## Plasmodium falciparum PF3D7_1033400 Haloacid dehalogenase-like hydrolase [Q8IJ74]

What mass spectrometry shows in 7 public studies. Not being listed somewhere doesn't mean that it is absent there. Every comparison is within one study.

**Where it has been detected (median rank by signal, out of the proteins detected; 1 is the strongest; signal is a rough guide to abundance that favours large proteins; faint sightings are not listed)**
- asexual blood stage (Plasmodium falciparum with Homo sapiens): rank 160 of 5900 (1 study)
- cultured cells: rank 230 of 3500 (3 studies, 180 to 320)
- stage V gametocytes: rank 510 of 2300 (1 study)
- cultured cells (Plasmodium falciparum with Homo sapiens): rank 1400 of 2500 (1 study)
- gametocytes: rank 2500 of 4300 (1 study)

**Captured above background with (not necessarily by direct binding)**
- PfAP2-P-3HA pull-down vs control pull-down — anti-HA immunoprecipitates from Plasmodium falciparum DiCre clone II3 parasites in human erythrocytes at 16 h post-invasion — 2.4× (n=3)